## Red blood cell metabolites in mice 4 days after 9 Gy gamma irradiation versus no irradiation, saline-infused

Mice received saline infusions and were then exposed to 9 Gy of caesium-137 gamma radiation, split into two fractions three hours apart, or left unirradiated. Doses in this range ablate the bone marrow, as in conditioning before stem cell transplantation. Blood was drawn by cardiac puncture four days later, and red cell extracts were profiled by LC-MS in negative ion mode.

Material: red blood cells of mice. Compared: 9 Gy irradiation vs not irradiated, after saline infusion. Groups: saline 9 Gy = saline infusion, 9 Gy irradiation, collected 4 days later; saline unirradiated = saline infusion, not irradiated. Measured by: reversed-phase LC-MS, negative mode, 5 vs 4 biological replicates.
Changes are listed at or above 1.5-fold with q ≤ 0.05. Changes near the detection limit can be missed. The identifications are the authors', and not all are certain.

Of 94 compounds tested, 7 were higher and 4 lower in “saline 9 Gy” than in “saline unirradiated”.

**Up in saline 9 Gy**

| metabolite | fold change | same direction in |
| --- | --- | --- |
| Picolinic acid | 2.6-fold | 5/5 |
| Dihomo-gamma-linolenic acid | 1.7-fold | 5/5 |
| FA 18:1 | 1.7-fold | 5/5 |
| Adrenic acid | 1.7-fold | 5/5 |
| Docosahexaenoic acid | 1.6-fold | 5/5 |
| Palmitic acid | 1.6-fold | 5/5 |
| Phosphocreatine | 1.5-fold | 5/5 |

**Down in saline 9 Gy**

| name | fold change | same direction in |
| --- | --- | --- |
| UTP | 3.2-fold | 5/5 |
| Phosphoethanolamine | 2.1-fold | 5/5 |
| N-Acetylneuraminic acid | 2.1-fold | 5/5 |
| Erythrose 4-phosphate | 1.7-fold | 5/5 |

Several free fatty acids rise together after irradiation, including palmitic, an 18:1 fatty acid, dihomo-gamma-linolenic, adrenic and docosahexaenoic acids. Picolinic acid, a product of the tryptophan–kynurenine pathway, shows the largest increase, while UTP, phosphoethanolamine, N-acetylneuraminic acid and erythrose 4-phosphate fall. Marrow ablation stops the supply of new red cells, so part of the shift may reflect an older circulating red cell population rather than direct damage to existing cells.